== CELE_R02D3.1 (Saccharopine dehydrogenase) in Caenorhabditis elegans [O44503] ==

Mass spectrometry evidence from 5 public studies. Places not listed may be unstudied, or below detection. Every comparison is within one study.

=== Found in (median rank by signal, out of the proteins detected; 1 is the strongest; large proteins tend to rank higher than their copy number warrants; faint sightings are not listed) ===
- larva; no. 340 of 3300 (1 study)
- dauer larva; no. 420 of 3100 (1 study)
- whole body; no. 610 of 4900 (4 studies, 170 to 690)

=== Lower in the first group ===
- day 5 vs day 1 of adulthood, wild type — whole adult C. elegans worms — 1.8× (n=4)
- day 15 vs day 1 of adulthood, wild type — whole adult C. elegans worms — 1.5× (n=4)